## Mus musculus Brip1 (Fanconi anemia group J protein homolog)

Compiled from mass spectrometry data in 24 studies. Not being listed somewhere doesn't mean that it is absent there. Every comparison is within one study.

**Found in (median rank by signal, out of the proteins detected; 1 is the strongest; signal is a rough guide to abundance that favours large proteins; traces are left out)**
thymus  #2500 of 8000 (1 study)
MH22a cells  #2900 of 6300 (1 study)
CD8+ T cells  #3500 of 7200 (2 studies, 3400 to 3700)
spermatogonia  #3300 of 5900 (2 studies, 3100 to 3500)
T cells  #3400 of 6100 (1 study)
activated CD4+ T cells  #3100 of 4800 (1 study)
B cells  #3900 of 7500 (1 study)
spermatocytes  #3800 of 7000 (1 study)
B16-F10 cells  #4000 of 7400 (1 study)
blood progenitor cells  #4500 of 8300 (1 study)
IMG microglial cells  #4600 of 8100 (1 study)

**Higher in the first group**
B cells purified from lymph nodes of adult C57BL/6 mice; anti-CD40 + IL-4 (40 h) vs naive: quantified only in CD40 + IL-4 (n=3)
B cells purified from lymph nodes of adult C57BL/6 mice; anti-IgM (40 h) vs naive: quantified only in IgM (n=3)
B cells purified from lymph nodes of adult C57BL/6 mice; anti-IgM + anti-CD40 (40 h) vs naive: quantified only in IgM + CD40 (n=3)
B cells purified from lymph nodes of adult C57BL/6 mice; anti-IgM + anti-CD40 + IL-4 (40 h) vs naive: quantified only in IgM + CD40 + IL-4 (n=3)
B cells purified from lymph nodes of adult C57BL/6 mice; anti-IgM + IL-4 (40 h) vs naive: quantified only in IgM + IL-4 (n=3)
activated OT-1 CD8 T cells expanded in culture from mouse lymph nodes, fixed and sorted by cell cycle phase; late G1 (high phospho-Rb) vs G0/early G1 (low phospho-Rb): 1.5x (n=3)
CD8+ T cells from wild-type mice; CD3/CD28 stimulation for 48 h vs not stimulated, Foxk1 knockout: quantified only in KO 48 h (n=4)
immortalized mouse macrophages with CRISPR MARCKS knockout; LPS (24 h) vs untreated, in MARCKS knockout cells: quantified only in KO LPS 24 h (n=3)

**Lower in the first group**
primary B cells from mouse lymph nodes, activated in culture; rapamycin vs no rapamycin, both with anti-IgM + anti-CD40 + IL-4: quantified only in IgM+CD40+IL-4 (n=3)
splenic CD23+ B cells from mice, purified and stimulated in vitro; TLR9 ligand added vs none, in wild-type B cells stimulated with anti-IgM and anti-CD40: 1.4x (n=4)
splenic CD23+ B cells from mice, purified and stimulated in vitro; TLR9 ligand added vs none, in Rock1 knockout B cells stimulated with anti-IgM and anti-CD40: 1.4x (n=4)
subcellular fractions of mouse Ba/F3 cells expressing FLT3-ITD in the juxtamembrane domain; midostaurin (100 nM, 24 h) vs untreated: 2.6x (n=3)
membrane fraction of bone marrow cells from INR leukemic mice co-cultured with bone marrow endothelial cells; Compound 27 Elovl1 inhibitor (7 days) vs vehicle: 1.6x (n=3)
primary CD4+ T cells from mice transduced with an empty vector; CD3/CD28 activation for 48 h vs non-stimulated, empty vector: 1.6x (n=4)
mouse EPP2 pancreatic cancer cells with doxycycline-induced Cas9; Ctu1 knockout vs control, both with 50 nM rapamycin: 1.6x (n=5)
mouse EPP2 pancreatic cancer cells with doxycycline-induced Cas9; Elp3 knockout vs control, both with 50 nM rapamycin: 1.9x (n=5)
mouse EPP2 pancreatic cancer cells with doxycycline-induced Cas9; 50 nM rapamycin (40 h) vs DMSO in Ctu1 knockout cells: 1.7x (n=5)
mouse EPP2 pancreatic cancer cells with doxycycline-induced Cas9; 50 nM rapamycin (40 h) vs DMSO in Elp3 knockout cells: 1.6x (n=5)
sorted male germ cells from mouse testis; early pachytene vs zygotene spermatocytes: 2.4x (n=3)

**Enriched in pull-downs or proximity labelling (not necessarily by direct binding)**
antibody-guided proximity-labeling pull-downs from mouse RAW264.7 macrophage cells; SSBP1 antibody vs PABPC1 antibody: 3x (n=3)

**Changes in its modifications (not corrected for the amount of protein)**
S128 phosphorylation (Q5SXJ3): mouse NMuMG mammary epithelial cells stably expressing the indicated construct; Fgfr2 lacking exon 18 overexpression vs GFP: quantified only in GFP control (n=4)
S197 phosphorylation (Q5SXJ3): mouse Ba/F3 pro-B cells expressing JAK2 V617F; Ybx1 shRNA knockdown vs non-targeting shRNA: 1.8x lower (n=4)
S197 phosphorylation (Q5SXJ3): mouse NIH3T3 cell clones stably expressing human Erk1; day 3 vs day 1 after plating, Erk1 R84H: 3.2x lower (n=3)
S197 phosphorylation (Q5SXJ3): mouse NMuMG mammary epithelial cells stably expressing the indicated construct; Fgfr2 lacking exon 18 overexpression vs GFP: 1.7x lower (n=4)
S956 phosphorylation (Q5SXJ3): mouse Ba/F3 pro-B cells expressing JAK2; JAK2 V617F vs wild-type JAK2, both untreated: quantified only in WT untreated (n=4)
S956 phosphorylation (Q5SXJ3): mouse Ba/F3 pro-B cells expressing JAK2; EPO vs untreated, wild-type JAK2: quantified only in WT untreated (n=4)
S956 phosphorylation (Q5SXJ3): mouse NIH3T3 cell clones stably expressing human Erk1; day 3 vs day 1 after plating, Erk1 R84H: 3.4x lower (n=3)
S994 phosphorylation (Q5SXJ3): mouse Ba/F3 pro-B cells expressing JAK2; JAK2 V617F vs wild-type JAK2, both untreated: 1.7x lower (n=4)
Y355 phosphotyrosine (Q5SXJ3): mouse NMuMG mammary epithelial cells stably expressing the indicated construct; Fgfr2 lacking exon 18 vs full-length Fgfr2: 1.6x higher (n=3)